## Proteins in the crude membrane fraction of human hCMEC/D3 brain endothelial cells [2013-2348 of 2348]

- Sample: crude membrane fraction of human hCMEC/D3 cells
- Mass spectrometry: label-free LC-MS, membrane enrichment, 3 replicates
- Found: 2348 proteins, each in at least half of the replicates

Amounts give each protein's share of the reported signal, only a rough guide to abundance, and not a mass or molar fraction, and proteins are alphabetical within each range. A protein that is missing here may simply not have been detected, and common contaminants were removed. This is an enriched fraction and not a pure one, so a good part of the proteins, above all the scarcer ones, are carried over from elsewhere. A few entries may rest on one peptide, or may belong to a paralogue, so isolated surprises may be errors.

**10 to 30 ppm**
Alpha/beta hydrolase domain-containing protein 17B (ABHD17B): annotated in: cell membrane and recycling endosome membrane; Long-chain-fatty-acid--CoA ligase 5 (ACSL5): annotated in: mitochondrion and endoplasmic reticulum; Double-stranded RNA-specific adenosine deaminase (ADAR): annotated in: cytoplasm and nucleus; AP-3 complex subunit mu-1 (AP3M1): annotated in: Golgi and cytoplasmic vesicle membrane; Bcl-2-like protein 12 (BCL2L12); Mitotic checkpoint protein BUB3 (BUB3): annotated in: nucleus and chromosome; Guided entry of tail-anchored proteins factor CAMLG (CAMLG): annotated in: endoplasmic reticulum; Cysteine--tRNA ligase, cytoplasmic (CARS1): annotated in: cytoplasm.
Calpastatin (CAST); Cyclin-Y (CCNY): annotated in: cell membrane and nucleus; CD70 antigen (CD70): annotated in: cell membrane; Protein disulfide isomerase CRELD2 (CRELD2): annotated in: endoplasmic reticulum; DNA damage-binding protein 1 (DDB1): annotated in: cytoplasm and nucleus; Dihydroorotate dehydrogenase (quinone), mitochondrial (DHODH): annotated in: mitochondrion; Delta and Notch-like epidermal growth factor-related receptor (DNER): annotated in: cell membrane; Dihydropyrimidinase-related protein 3 (DPYSL3): annotated in: cytoplasm and cell projection.
Eukaryotic translation initiation factor 2A (EIF2A); Eukaryotic initiation factor 4A-II (EIF4A2); Eukaryotic translation initiation factor 5 (EIF5): annotated in: cytoplasm; Very long chain fatty acid elongase 5 (ELOVL5): annotated in: endoplasmic reticulum and cell projection; Epsin-1 (EPN1): annotated in: cytoplasm and cell membrane; Endoplasmic reticulum lectin 1 (ERLEC1): annotated in: endoplasmic reticulum; Exonuclease 3'-5' domain-containing protein 2 (EXD2): annotated in: mitochondrion and nucleus; Farnesyl pyrophosphate synthase (FDPS): annotated in: cytoplasm.
Formin-like protein 3 (FMNL3): annotated in: cytoplasm and cell membrane; GTPase IMAP family member 1 (GIMAP1): annotated in: endoplasmic reticulum and Golgi; Glycophorin-C (GYPC): annotated in: cell membrane; Histidine--tRNA ligase, mitochondrial (HARS2): annotated in: mitochondrion; Adenosine 5'-monophosphoramidase HINT1 (HINT1): annotated in: cytoplasm and nucleus; Interleukin-6 receptor subunit beta (IL6ST): annotated in: cell membrane and secreted; E3 ubiquitin-protein ligase Itchy homolog (ITCH): annotated in: cell membrane and cytoplasm; Importin subunit alpha-4 (KPNA3): annotated in: cytoplasm and nucleus.
Leptin receptor gene-related protein (LEPROT): annotated in: Golgi and endosome membrane; Lysyl oxidase homolog 2 (LOXL2): annotated in: secreted and extracellular space; Acyl-CoA:lysophosphatidylglycerol acyltransferase 1 (LPGAT1): annotated in: endoplasmic reticulum; Leucine-rich repeat and calponin homology domain-containing protein 4 (LRCH4): annotated in: cell membrane; Latexin (LXN): annotated in: cytoplasm; Mitofusin-1 (MFN1): annotated in: mitochondrion and cytoplasm; Major facilitator superfamily domain-containing protein 10 (MFSD10): annotated in: nucleus and cell membrane; Mitochondrial intermediate peptidase (MIPEP): annotated in: mitochondrion.
Small ribosomal subunit protein mS35 (MRPS35): annotated in: mitochondrion; Unconventional myosin-Va (MYO5A); Nuclear pore complex protein Nup155 (NUP155): annotated in: nucleus and nuclear pore complex; Optineurin (OPTN): annotated in: cytoplasm and perinuclear region; Calcium release-activated calcium channel protein 1 (ORAI1): annotated in: cell membrane and basolateral cell membrane; Polyadenylate-binding protein 2 (PABPN1): annotated in: nucleus and cytoplasm; Platelet-activating factor acetylhydrolase IB subunit beta (PAFAH1B1): annotated in: cytoplasm and cytoskeleton; Phosphoprotein associated with glycosphingolipid-enriched microdomains 1 (PAG1): annotated in: cell membrane.
Sister chromatid cohesion protein PDS5 homolog A (PDS5A): annotated in: nucleus; ATP-dependent 6-phosphofructokinase, liver type (PFKL): annotated in: cytoplasm; Type 1 phosphatidylinositol 4,5-bisphosphate 4-phosphatase (PIP4P1): annotated in: late endosome membrane and lysosome; Phospholipase A-2-activating protein (PLAA): annotated in: nucleus and cytoplasm; Protein phosphatase 1 regulatory subunit 12A (PPP1R12A): annotated in: cytoplasm and cytoskeleton; Phosphoribosyl pyrophosphate synthase-associated protein 2 (PRPSAP2); Proteasome activator complex subunit 3 (PSME3): annotated in: nucleus and cytoplasm; Prostaglandin reductase 1 (PTGR1): annotated in: cytoplasm.
Poliovirus receptor (PVR): annotated in: cell membrane and secreted; All-trans-retinol 13,14-reductase (RETSAT): annotated in: endoplasmic reticulum; Vesicle transport protein SFT2A (SFT2D1): annotated in: membrane; Adapter SH3BGRL (SH3BGRL): annotated in: cytoplasm and cytosol; Solute carrier family 2, facilitated glucose transporter member 6 (SLC2A6): annotated in: lysosome; Structural maintenance of chromosomes protein 4 (SMC4): annotated in: nucleus and cytoplasm; Sorting nexin-12 (SNX12): annotated in: membrane; FACT complex subunit SSRP1 (SSRP1): annotated in: nucleus and nucleolus.
Metalloreductase STEAP3 (STEAP3): annotated in: endosome membrane; Stimulator of interferon genes protein (STING1): annotated in: endoplasmic reticulum and cytoplasm; E3 ubiquitin-protein ligase CHIP (STUB1): annotated in: cytoplasm and nucleus; Syntaxin-2 (STX2): annotated in: membrane; TBC1 domain family member 15 (TBC1D15): annotated in: cytoplasm; Transmembrane protein 14C (TMEM14C): annotated in: mitochondrion; Thioredoxin-related transmembrane protein 4 (TMX4): annotated in: nucleus and endoplasmic reticulum; Mitochondrial import receptor subunit TOM7 homolog (TOMM7): annotated in: mitochondrion.
Cdc42-interacting protein 4 (TRIP10): annotated in: cytoplasm and cytoskeleton; Ubiquitin-conjugating enzyme E2 D3 (UBE2D3): annotated in: cell membrane and endosome membrane; Xaa-Pro aminopeptidase 1 (XPNPEP1): annotated in: cytoplasm and cytosol.

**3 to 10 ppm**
Alpha-aminoadipic semialdehyde synthase, mitochondrial (AASS): annotated in: mitochondrion; ATP-binding cassette sub-family B member 10, mitochondrial (ABCB10): annotated in: mitochondrion; Costars family protein ABRACL (ABRACL); Peroxisomal acyl-coenzyme A oxidase 3 (ACOX3): annotated in: peroxisome; Adhesion G protein-coupled receptor L4 (ADGRL4): annotated in: cell membrane; Adenylosuccinate synthetase isozyme 2 (ADSS2): annotated in: cytoplasm and mitochondrion; Aflatoxin B1 aldehyde reductase member 4 (AKR7L); Dol-P-Man:Man(7)GlcNAc(2)-PP-Dol alpha-1,6-mannosyltransferase (ALG12): annotated in: endoplasmic reticulum; Anoctamin-10 (ANO10): annotated in: cell membrane; Anthrax toxin receptor 2 (ANTXR2): annotated in: cell membrane and endoplasmic reticulum.
Rho guanine nucleotide exchange factor 2 (ARHGEF2): annotated in: cytoplasm and cytoskeleton; Rho guanine nucleotide exchange factor 7 (ARHGEF7): annotated in: cell junction and focal adhesion; ADP-ribosylation factor-like protein 15 (ARL15); ADP-ribosylation factor-like protein 2 (ARL2): annotated in: mitochondrion and cytoplasm; Armadillo repeat-containing protein 10 (ARMC10): annotated in: endoplasmic reticulum and mitochondrion; Bcl-2-like protein 1 (BCL2L1): annotated in: mitochondrion and cytoplasmic vesicle; Flavin reductase (NADPH) (BLVRB): annotated in: cytoplasm; Butyrophilin subfamily 2 member A1 (BTN2A1): annotated in: membrane; Butyrophilin subfamily 3 member A3 (BTN3A3): annotated in: cell membrane; C1GALT1-specific chaperone 1 (C1GALT1C1): annotated in: membrane.
C2 domain-containing protein 2 (C2CD2): annotated in: membrane; Calcium-regulated heat-stable protein 1 (CARHSP1): annotated in: cytoplasm and p-body; Probable cysteine--tRNA ligase, mitochondrial (CARS2): annotated in: mitochondrion; Carbonyl reductase [NADPH] 1 (CBR1): annotated in: cytoplasm; Coiled-coil domain-containing protein 22 (CCDC22): annotated in: endosome and cytoplasm; Coiled-coil domain-containing protein 90B, mitochondrial (CCDC90B): annotated in: mitochondrion; CDKN2A-interacting protein (CDKN2AIP): annotated in: nucleus and nucleoplasm; Charged multivesicular body protein 5 (CHMP5): annotated in: cytoplasm and cytosol; C-type lectin domain family 14 member A (CLEC14A): annotated in: membrane; C-type lectin domain family 2 member B (CLEC2B): annotated in: cell membrane and Golgi.
Chloride intracellular channel protein 2 (CLIC2): annotated in: cytoplasm and membrane; Battenin (CLN3): annotated in: lysosome and late endosome; UMP-CMP kinase (CMPK1): annotated in: nucleus and cytoplasm; CKLF-like MARVEL transmembrane domain-containing protein 7 (CMTM7): annotated in: membrane; COMM domain-containing protein 9 (COMMD9): annotated in: nucleus and cytoplasmic vesicle; Cytochrome c oxidase subunit 7B, mitochondrial (COX7B): annotated in: mitochondrion; Cleavage and polyadenylation specificity factor subunit 6 (CPSF6): annotated in: nucleus and nucleoplasm; Protein disulfide isomerase CRELD1 (CRELD1): annotated in: membrane; Cullin-5 (CUL5): annotated in: nucleus; Drebrin-like protein (DBNL): annotated in: cytoplasm and cytoskeleton.
Dephospho-CoA kinase domain-containing protein (DCAKD); L-xylulose reductase (DCXR): annotated in: membrane; Mitochondrial import inner membrane translocase subunit TIM14 (DNAJC19): annotated in: mitochondrion; DnaJ homolog subfamily C member 2 (DNAJC2): annotated in: nucleus and cytoplasm; DnaJ homolog subfamily C member 7 (DNAJC7): annotated in: cytoplasm and nucleus; DnaJ homolog subfamily C member 9 (DNAJC9): annotated in: nucleus and cytoplasm; Cytoplasmic dynein 1 light intermediate chain 1 (DYNC1LI1): annotated in: cytoplasm and chromosome; Proteasome adapter and scaffold protein ECM29 (ECPAS): annotated in: endoplasmic reticulum and endosome; GTPase Era, mitochondrial (ERAL1): annotated in: mitochondrion; Ergosterol biosynthetic protein 28 homolog (ERG28): annotated in: endoplasmic reticulum.
Electron transfer flavoprotein-ubiquinone oxidoreductase, mitochondrial (ETFDH): annotated in: mitochondrion; Exocyst complex component 3 (EXOC3): annotated in: cytoplasm and perinuclear region; Exocyst complex component 5 (EXOC5): annotated in: cytoplasm and midbody; Nuclease EXOG, mitochondrial (EXOG): annotated in: mitochondrion; Glycosaminoglycan xylosylkinase (FAM20B): annotated in: Golgi; Protein FAM210A (FAM210A): annotated in: membrane and mitochondrion; Protein FAM234A (FAM234A); Protein FAM91A1 (FAM91A1): annotated in: Golgi and cytoplasmic vesicle; FAST kinase domain-containing protein 2, mitochondrial (FASTKD2): annotated in: mitochondrion; Peptidyl-prolyl cis-trans isomerase FKBP7 (FKBP7): annotated in: endoplasmic reticulum.
Formin-like protein 1 (FMNL1): annotated in: cytoplasm and cell membrane; FERM domain-containing protein 8 (FRMD8): annotated in: cytoplasm and cytosol; Plasma alpha-L-fucosidase (FUCA2): annotated in: secreted; FUN14 domain-containing protein 1 (FUNDC1): annotated in: mitochondrion; Frizzled-6 (FZD6): annotated in: membrane and cell membrane; Galactocerebrosidase (GALC): annotated in: lysosome; Alpha-galactosidase A (GLA): annotated in: lysosome; D-glucuronyl C5-epimerase (GLCE): annotated in: Golgi; Guanine nucleotide-binding protein subunit alpha-12 (GNA12): annotated in: cell membrane and lateral cell membrane; Dihydroxyacetone phosphate acyltransferase (GNPAT): annotated in: peroxisome.
Golgin subfamily A member 1 (GOLGA1): annotated in: Golgi and cytoplasmic vesicle; Protein GOLM2 (GOLM2): annotated in: membrane; Protein GPR107 (GPR107): annotated in: cell membrane and Golgi; Growth factor receptor-bound protein 2 (GRB2): annotated in: nucleus and cytoplasm; Glycogen [starch] synthase, muscle (GYS1); Histidine--tRNA ligase, cytoplasmic (HARS1): annotated in: cytoplasm; HCLS1-associated protein X-1 (HAX1): annotated in: mitochondrion and endoplasmic reticulum; Protein HEG homolog 1 (HEG1): annotated in: cell membrane and cell junction; Hepatocyte growth factor-regulated tyrosine kinase substrate (HGS): annotated in: cytoplasm and early endosome membrane; Huntingtin-interacting protein 1-related protein (HIP1R): annotated in: cytoplasm and perinuclear region.
HLA class I histocompatibility antigen, alpha chain E (HLA-E): annotated in: cell membrane and Golgi; High mobility group protein B3 (HMGB3): annotated in: nucleus and chromosome; Heparanase (HPSE): annotated in: lysosome and secreted; Hyaluronidase-2 (HYAL2): annotated in: cell membrane; Hyccin (HYCC1): annotated in: cytoplasm and cytosol; Interferon-induced protein with tetratricopeptide repeats 3 (IFIT3): annotated in: cytoplasm and mitochondrion; Inosine-5'-monophosphate dehydrogenase 1 (IMPDH1): annotated in: cytoplasm and nucleus; Importin-9 (IPO9): annotated in: cytoplasm and nucleus; Inositol 1,4,5-trisphosphate-gated calcium channel ITPR1 (ITPR1): annotated in: endoplasmic reticulum and cytoplasmic vesicle; Junctional adhesion molecule C (JAM3): annotated in: cell membrane and cell junction.
BTB/POZ domain-containing protein KCTD12 (KCTD12): annotated in: presynaptic cell membrane and postsynaptic cell membrane; Vascular endothelial growth factor receptor 2 (KDR): annotated in: cell junction and endoplasmic reticulum; Uncharacterized protein KIAA2013 (KIAA2013): annotated in: membrane; Kinase D-interacting substrate of 220 kDa (KIDINS220): annotated in: membrane and late endosome; Kinesin-like protein KIF11 (KIF11): annotated in: cytoplasm and cytoskeleton; Kinesin-like protein KIF1C (KIF1C): annotated in: cytoplasm and cytoskeleton; Kin of IRRE-like protein 1 (KIRREL1): annotated in: cell membrane; La-related protein 1 (LARP1): annotated in: cytoplasm and cytoplasmic granule; Delta(14)-sterol reductase LBR (LBR): annotated in: nucleus and endoplasmic reticulum; LIM and senescent cell antigen-like-containing domain protein 1 (LIMS1): annotated in: cell junction and focal adhesion.
LIM domain only protein 7 (LMO7); Leucine-rich repeat-containing protein 47 (LRRC47); Cell growth-regulating nucleolar protein (LYAR): annotated in: nucleus and nucleolus; Mannosyl-oligosaccharide 1,2-alpha-mannosidase IB (MAN1A2): annotated in: Golgi; Mitogen-activated protein kinase kinase kinase kinase 4 (MAP4K4): annotated in: cytoplasm; MARVEL domain-containing protein 1 (MARVELD1): annotated in: cell membrane and cytoplasm; DNA replication licensing factor MCM2 (MCM2): annotated in: nucleus and chromosome; DNA replication licensing factor MCM4 (MCM4): annotated in: nucleus and chromosome; Mesoderm-specific transcript homolog protein (MEST): annotated in: endoplasmic reticulum; Methionine aminopeptidase 2 (METAP2): annotated in: cytoplasm.
MHC class I polypeptide-related sequence B (MICB): annotated in: cell membrane; Mitochondrial inner membrane protein Mpv17 (MPV17): annotated in: mitochondrion; Myelin protein zero-like protein 2 (MPZL2): annotated in: membrane; Double-strand break repair protein MRE11 (MRE11): annotated in: nucleus and chromosome; S-methyl-5'-thioadenosine phosphorylase (MTAP): annotated in: cytoplasm and nucleus; Asparaginyl-tRNA synthetase (NARS2): annotated in: mitochondrion; RNA cytidine acetyltransferase (NAT10): annotated in: nucleus and nucleolus; Condensin complex subunit 2 (NCAPH): annotated in: nucleus and cytoplasm; Nestin (NES); Cysteine desulfurase (NFS1): annotated in: mitochondrion and cytoplasm.
Glycylpeptide N-tetradecanoyltransferase 2 (NMT2): annotated in: cytoplasm and membrane; Nucleolar protein 56 (NOP56): annotated in: nucleus and nucleolus; Nuclear protein localization protein 4 homolog (NPLOC4): annotated in: cytoplasm and cytosol; Neuropilin-2 (NRP2): annotated in: membrane and secreted; Acyl-coenzyme A diphosphatase NUDT19 (NUDT19): annotated in: peroxisome; Nuclear mitotic apparatus protein 1 (NUMA1): annotated in: nucleus and nucleoplasm; Nuclear pore complex protein Nup93 (NUP93): annotated in: nucleus and nuclear pore complex; 2'-5'-oligoadenylate synthase 1 (OAS1): annotated in: cytoplasm and mitochondrion; Endoplasmic reticulum protein SC65 (P3H4): annotated in: endoplasmic reticulum; Palladin (PALLD): annotated in: cytoplasm and cytoskeleton.
Peroxisomal biogenesis factor 3 (PEX3): annotated in: peroxisome; Prefoldin subunit 5 (PFDN5): annotated in: nucleus and cytoplasm; ATP-dependent 6-phosphofructokinase, muscle type (PFKM): annotated in: cytoplasm; Phosphatidylinositol 4-phosphate 3-kinase C2 domain-containing subunit alpha (PIK3C2A): annotated in: cell membrane and cytoplasmic vesicle; Phosphatidylinositol transfer protein alpha isoform (PITPNA): annotated in: cytoplasm and nucleus; Plakophilin-4 (PKP4): annotated in: cell junction and desmosome; 1-phosphatidylinositol 4,5-bisphosphate phosphodiesterase beta-3 (PLCB3): annotated in: cytoplasm and membrane; Periplakin (PPL): annotated in: cell junction and desmosome; 5'-AMP-activated protein kinase subunit gamma-1 (PRKAG1); Peroxisomal membrane protein 2 (PXMP2): annotated in: peroxisome.
Ras-related protein Rab-11A (RAB11A): annotated in: cell membrane and endosome membrane; Ras-related protein Rab-22A (RAB22A): annotated in: endosome membrane and cell membrane; Ras-related protein Rab-31 (RAB31): annotated in: Golgi and early endosome; Ran-binding protein 6 (RANBP6): annotated in: cytoplasm and nucleus; Protein RCC2 (RCC2): annotated in: nucleus and nucleolus; Receptor expression-enhancing protein 6 (REEP6): annotated in: endoplasmic reticulum and cytoplasmic vesicle; Reticulophagy regulator 2 (RETREG2): annotated in: endoplasmic reticulum; Replication factor C subunit 4 (RFC4): annotated in: nucleus; Replication factor C subunit 5 (RFC5): annotated in: nucleus; Regulator of G-protein signaling 19 (RGS19): annotated in: membrane.
Inactive rhomboid protein 2 (RHBDF2): annotated in: endoplasmic reticulum and cell membrane; GTP-binding protein Rheb (RHEB): annotated in: endomembrane system and lysosome; Rho-related GTP-binding protein RhoB (RHOB): annotated in: late endosome membrane and cell membrane; E3 ubiquitin-protein ligase RNF213 (RNF213): annotated in: cytoplasm and cytosol; Aminopeptidase B (RNPEP): annotated in: secreted; Ribonucleoside-diphosphate reductase large subunit (RRM1): annotated in: cytoplasm; RING finger and SPRY domain-containing protein 1 (RSPRY1): annotated in: secreted; Scavenger receptor class F member 1 (SCARF1): annotated in: membrane; Sec1 family domain-containing protein 2 (SCFD2); 45 kDa calcium-binding protein (SDF4): annotated in: Golgi and cytoplasm.
Protein transport protein Sec24D (SEC24D): annotated in: cytoplasmic vesicle and copii-coated vesicle membrane; Selenoprotein M (SELENOM): annotated in: cytoplasm and perinuclear region; SH3 and PX domain-containing protein 2B (SH3PXD2B): annotated in: cytoplasm and cell projection; SHC-transforming protein 1 (SHC1): annotated in: cytoplasm and cell junction; Solute carrier family 25 member 32 (SLC25A32): annotated in: mitochondrion; High affinity copper uptake protein 1 (SLC31A1): annotated in: cell membrane and early endosome membrane; Sodium-coupled neutral amino acid transporter 5 (SLC38A5): annotated in: cell membrane; Heme transporter HRG1 (SLC48A1): annotated in: endosome membrane and lysosome; Solute carrier family 52, riboflavin transporter, member 2 (SLC52A2): annotated in: cell membrane; Cystine/glutamate transporter (SLC7A11): annotated in: cell membrane and cell projection.
STE20-like serine/threonine-protein kinase (SLK): annotated in: cytoplasm; Structural maintenance of chromosomes protein 2 (SMC2): annotated in: nucleus and cytoplasm; Spermine synthase (SMS); Kinetochore protein Spc24 (SPC24): annotated in: nucleus and chromosome; SPECC1L-ADORA2A readthrough (NMD candidate) (SPECC1L-ADORA2A); SLIT-ROBO Rho GTPase-activating protein 2 (SRGAP2): annotated in: cell membrane and cell projection; Serine/arginine-rich splicing factor 2 (SRSF2): annotated in: nucleus and nucleoplasm; FACT complex subunit SPT16 (SUPT16H): annotated in: nucleus and chromosome; Phosphatidate cytidylyltransferase, mitochondrial (TAMM41): annotated in: mitochondrion; Transmembrane anterior posterior transformation protein 1 homolog (TAPT1): annotated in: cytoplasm and cytoskeleton.
FAST kinase domain-containing protein 4 (TBRG4): annotated in: mitochondrion; Angiopoietin-1 receptor (TEK): annotated in: cell membrane and cell junction; Dimethyladenosine transferase 2, mitochondrial (TFB2M): annotated in: mitochondrion; Mitochondrial import inner membrane translocase subunit Tim23B (TIMM23B): annotated in: mitochondrion; Mitochondrial import inner membrane translocase subunit Tim8 B (TIMM8B): annotated in: mitochondrion; Thymidine kinase, cytosolic (TK1): annotated in: cytoplasm; Novel acetylcholine receptor chaperone (TMEM35A): annotated in: peroxisome and cytoplasmic vesicle; Sigma intracellular receptor 2 (TMEM97): annotated in: rough endoplasmic reticulum membrane and nucleus; Mitochondrial import receptor subunit TOM34 (TOMM34): annotated in: cytoplasm and mitochondrion; DNA topoisomerase 2-alpha (TOP2A): annotated in: cytoplasm and nucleus.
Torsin-2A (TOR2A): annotated in: endoplasmic reticulum; Tumor protein p53-inducible protein 11 (TP53I11): annotated in: membrane; TraB domain-containing protein (TRABD); Tubulin beta-3 chain (TUBB3): annotated in: cytoplasm and cytoskeleton; Tubulin gamma-1 chain (TUBG1): annotated in: cytoplasm and cytoskeleton; NEDD8-conjugating enzyme Ubc12 (UBE2M); E3 ubiquitin-protein ligase UBR4 (UBR4): annotated in: cytoplasm and cytoskeleton; UDP-glucose:glycoprotein glucosyltransferase 2 (UGGT2): annotated in: endoplasmic reticulum; Uridine 5'-monophosphate synthase (UMPS); Protein unc-93 homolog B1 (UNC93B1): annotated in: endoplasmic reticulum and endosome.
Ubiquinol-cytochrome c reductase complex assembly factor 5 (UQCC5): annotated in: mitochondrion; Ubiquitin carboxyl-terminal hydrolase 5 (USP5): annotated in: cytoplasm and stress granule; Ubiquitin carboxyl-terminal hydrolase 9X (USP9X): annotated in: cytoplasm and cytosol; Vasodilator-stimulated phosphoprotein (VASP): annotated in: cytoplasm and cytoskeleton; Prefoldin subunit 3 (VBP1): annotated in: cytoplasm and nucleus; Vacuolar protein sorting-associated protein 16 homolog (VPS16): annotated in: late endosome membrane and lysosome; Vacuolar protein sorting-associated protein 18 homolog (VPS18): annotated in: late endosome membrane and lysosome; VPS35 endosomal protein-sorting factor-like (VPS35L): annotated in: membrane and endosome; Vacuolar protein sorting-associated protein 4A (VPS4A): annotated in: late endosome membrane and midbody; von Willebrand factor (VWF): annotated in: secreted and extracellular space.
Solute carrier family 53 member 1 (XPR1): annotated in: cell membrane; Xyloside xylosyltransferase 1 (XXYLT1): annotated in: endoplasmic reticulum; Endoribonuclease YbeY (YBEY): annotated in: nucleus; Y-box-binding protein 3 (YBX3): annotated in: cytoplasm and nucleus; Zinc finger CCCH-type antiviral protein 1 (ZC3HAV1): annotated in: cytoplasm and nucleus; Palmitoyltransferase ZDHHC20 (ZDHHC20): annotated in: Golgi and cell membrane.

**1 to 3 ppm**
1-acyl-sn-glycerol-3-phosphate acyltransferase alpha (AGPAT1): annotated in: endoplasmic reticulum; A-kinase anchor protein 8 (AKAP8): annotated in: nucleus and nucleolus; AP-2 complex subunit sigma (AP2S1): annotated in: cell membrane and membrane; ADP-ribosylation factor-like protein 13B (ARL13B): annotated in: cell projection and cilium membrane; Phospholipid-transporting ATPase IH (ATP11A): annotated in: cell membrane and early endosome; Cleavage and polyadenylation specificity factor subunit 7 (CPSF7): annotated in: nucleus and cytoplasm; Dolichyldiphosphatase 1 (DOLPP1): annotated in: endoplasmic reticulum; Peroxisomal bifunctional enzyme (EHHADH): annotated in: peroxisome; ELMO domain-containing protein 2 (ELMOD2); EGF domain-specific O-linked N-acetylglucosamine transferase (EOGT): annotated in: endoplasmic reticulum; Band 4.1-like protein 5 (EPB41L5): annotated in: cytoplasm and cell junction; Protein FAM171A1 (FAM171A1): annotated in: cell membrane; Protein farnesyltransferase/geranylgeranyltransferase type-1 subunit alpha (FNTA); GMP reductase 1 (GMPR); Glycerol-3-phosphate acyltransferase 3 (GPAT3): annotated in: endoplasmic reticulum; Glutathione S-transferase Mu 3 (GSTM3): annotated in: cytoplasm; Isochorismatase domain-containing protein 2 (ISOC2): annotated in: cytoplasm and nucleus.
Importin subunit alpha-5 (KPNA1): annotated in: cytoplasm and nucleus; Importin subunit alpha-7 (KPNA6); VIP36-like protein (LMAN2L): annotated in: endoplasmic reticulum and Golgi; Transforming growth factor beta activator LRRC32 (LRRC32): annotated in: cell membrane and cell surface; Cytochrome c oxidase subunit 3 (MT-CO3): annotated in: mitochondrion; Myc target protein 1 (MYCT1): annotated in: nucleus; Myosin-10 (MYH10): annotated in: cell projection and lamellipodium; Condensin complex subunit 1 (NCAPD2): annotated in: nucleus and cytoplasm; [Pyruvate dehydrogenase (acetyl-transferring)] kinase isozyme 3, mitochondrial (PDK3): annotated in: mitochondrion; Plexin-A2 (PLXNA2): annotated in: cell membrane; 5'-AMP-activated protein kinase catalytic subunit alpha-1 (PRKAA1): annotated in: cytoplasm and nucleus; Putative ribosome-binding factor A, mitochondrial (RBFA): annotated in: mitochondrion; Sphingosine 1-phosphate receptor 1 (S1PR1): annotated in: cell membrane and endosome; SLIT and NTRK-like protein 4 (SLITRK4): annotated in: membrane and cell membrane; Small cell adhesion glycoprotein (SMAGP): annotated in: cell membrane and cytoplasmic vesicle membrane; Serine/threonine-protein kinase 10 (STK10): annotated in: cell membrane; STE20/SPS1-related proline-alanine-rich protein kinase (STK39): annotated in: cytoplasm and nucleus.
TRPM8 channel-associated factor 2 (TCAF2): annotated in: cell membrane; Cytotoxic granule associated RNA binding protein TIA1 (TIA1): annotated in: nucleus and cytoplasm; Nucleolysin TIAR (TIAL1): annotated in: nucleus and cytoplasm; Tropomyosin beta chain (TPM2): annotated in: cytoplasm and cytoskeleton; Ubiquitin/ISG15-conjugating enzyme E2 L6 (UBE2L6); UBX domain-containing protein 1 (UBXN1): annotated in: cytoplasm; Exportin-7 (XPO7): annotated in: cytoplasm and nucleus.

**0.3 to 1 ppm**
Polypeptide N-acetylgalactosaminyltransferase 1 (GALNT1): annotated in: Golgi and secreted; Glycerol-3-phosphate acyltransferase 4 (GPAT4): annotated in: endoplasmic reticulum; Sterile alpha motif domain-containing protein 9 (SAMD9): annotated in: cytoplasm; Zinc transporter ZIP9 (SLC39A9): annotated in: Golgi and cell membrane.